## PGLS – 6-phosphogluconolactonase, Gallus gallus

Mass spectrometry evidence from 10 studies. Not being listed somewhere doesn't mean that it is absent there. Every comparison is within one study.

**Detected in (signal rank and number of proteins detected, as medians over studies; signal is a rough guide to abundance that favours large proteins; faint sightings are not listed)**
- midbrain	rank 200 of 5800 (1 study)
- brain	rank 430 of 6300 (1 study)
- DT40 cells	rank 540 of 5100 (2 studies, 520 to 570)
- skeletal muscle	rank 280 of 1000 (1 study)
- liver	rank 650 of 3300 (2 studies, 450 to 860)
- embryonic fibroblasts	rank 700 of 2300 (1 study)
- bursa of Fabricius (Gallus gallus with Reticuloendotheliosis virus)	rank 1300 of 5600 (1 study)
- chondrogenic micromass culture	rank 1300 of 5900 (1 study)

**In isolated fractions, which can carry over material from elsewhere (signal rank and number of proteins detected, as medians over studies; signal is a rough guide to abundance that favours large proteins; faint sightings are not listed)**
- DT40 cells, chromatin	rank 1100 of 4200 (1 study)

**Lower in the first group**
- day 6 vs day 1 of chondrogenic culture — chondrogenic micromass cultures from chicken embryonic limb bud chondroprogenitor cells — 2× (n=3)

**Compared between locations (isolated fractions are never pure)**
- migrasomes (collagen) vs cell body — Gallus gallus embryo cells — 1.6× lower (n=3)
- migrasomes (trypsin) vs cell body — Gallus gallus embryo cells — 1.6× lower (n=2)